Small molecules in colonic contents of healthy adult dogs

Contents of the transverse or descending colon were taken from healthy adult hound-type dogs after euthanasia for another study and analysed by GC-TOF mass spectrometry. The colon harbours a dense bacterial community that ferments undigested protein, fibre and host mucus.

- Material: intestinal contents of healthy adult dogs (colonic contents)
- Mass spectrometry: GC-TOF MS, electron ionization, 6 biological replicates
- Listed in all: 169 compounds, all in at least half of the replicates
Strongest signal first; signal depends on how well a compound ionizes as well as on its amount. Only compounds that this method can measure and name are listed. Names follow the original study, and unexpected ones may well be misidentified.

- 5-Aminovaleric acid
- Alanine
- Putrescine
- Tyrosine
- Valine
- Leucine
- Succinic acid
- Phenylalanine
- Glutamic acid
- Isoleucine
- Stearic acid
- Tryptophan
- Taurine
- Lysine
- N-Methylalanine
- Pyroglutamic acid
- Fucose
- Xylose
- Uracil
- Galactose
- Ribose
- Palmitic acid
- Ala-Ala
- Hypoxanthine
- Nicotinic acid
- Glucose
- Pelargonic acid
- Methyl galactoside
- Xanthine
- Glycolic acid
- Ornithine
- 6-Deoxyglucose
- Thymine
- Myristic acid
- N-Acetylgalactosamine
- 3-(4-Hydroxyphenyl)propionic acid
- 4-Hydroxyphenylacetic acid
- Benzoic acid
- 2-Hydroxybutyric acid
- Hydroxycarbamic acid
- Phenylethylamine
- Inosine
- Spermidine
- Methionine sulfoxide
- Piperidone
- Norvaline
- 3-(3-Hydroxyphenyl)propionic acid
- Adenine
- Glyceric acid
- Pseudouridine
- Uridine
- Maltose
- Hexuronic acid
- Thymidine
- Xylulose
- 1,5-Anhydroglucitol
- Ribitol
- Malic acid
- Pentadecanoic acid
- N-Acetylputrescine
- Dehydroascorbic acid
- Mannose
- Heptadecanoic acid
- Indole-3-acetic acid
- Pyruvic acid
- Phenylacetic acid
- Sorbitol
- Pantothenic acid
- Citrulline
- Guanosine
- Glycerol 3-phosphate
- Lyxitol
- 4-Hydroxybenzoic acid
- Fumaric acid
- Lyxose
- 3-Hydroxybutyric acid
- Cystathionine
- 1,3-Propanediol
- Caprylic acid
- 7-Methylguanine
- 1-Methylhydantoin
- UDP-glucuronic acid
- N-Acetylaspartic acid
- Deoxyguanosine
- Xylonolactone
- beta-Alanine
- Erythritol
- Pipecolic acid
- N-Acetylornithine
- Glucose 1-phosphate
- MG 18:0
- Homoserine
- Cholesterol
- Arachidic acid
- 3-Phenyllactic acid
- Allantoic acid
- 2-Oxobutanoic acid
- 3,6-Anhydrogalactose
- 4-Aminobutyric acid
- 2-Hydroxyglutaric acid
- MG 18:1
- Guanine
- 2-Pyrrolidinone
- Dihydroxyacetone
- 5-Methoxytryptamine
- Ferulic acid
- 2-Ketoisocaproic acid
- Galactinol
- Galacturonic acid
- 2-Hydroxyhexanoic acid
- Spermine
- MG 16:0
- Glycerol 3-galactoside
- Behenic acid
- Urocanic acid
- Phenylpyruvic acid
- trans-4-Hydroxyproline
- Ribonic acid
- 3-Aminoglutaric acid
- N-Acetylhexosamine
- Fructose
- Adipic acid
- 2,4-Diaminobutyric acid
- 2-Deoxytetronic acid
- Glycyl-Tyrosine
- Caffeic acid
- 4-Hydroxybutyric acid
- Cysteinylglycine
- Capric acid
- Hexonic acid
- Biphenyl
- Glutamyl-valine
- Isothreonic acid
- Glutaric acid
- Glycyl-proline
- Vanillic acid
- Sulfuric acid
- beta-Sitosterol
- Sinapic acid
- Quinic acid
- 2,5-Dihydroxypyrazine
- N6,N6,N6-Trimethyllysine
- Glucoheptulose
- Glycerol 2-phosphate
- Threitol
- Levoglucosan
- Oxalic acid
- 3,4-Dihydroxyphenylacetic acid
- Sphingosine
- Azelaic acid
- 2,8-Dihydroxyquinoline
- Lactose
- Xanthosine
- Digalacturonic acid
- Threonic acid
- Homocystine
- Citric acid
- 2-Oxoglutaric acid
- Succinic semialdehyde
- 5'-Methylthioadenosine
- Lactamide
- Inositol 4-phosphate
- Xanthurenic acid
- Cellobiose
- Maltotriose
- Phosphoethanolamine
- Pinitol
- UDP-N-acetylglucosamine
- Gluconic acid

5-Aminovaleric acid, a bacterial fermentation product of lysine and proline, heads the list, and putrescine, made by bacterial decarboxylation of ornithine, ranks third. Tyrosine-derived phenolic acids such as 3-(4-hydroxyphenyl)propionic acid and 4-hydroxyphenylacetic acid appear, along with fucose, galactose and N-acetylgalactosamine, sugars found in mucin and other host and dietary glycans.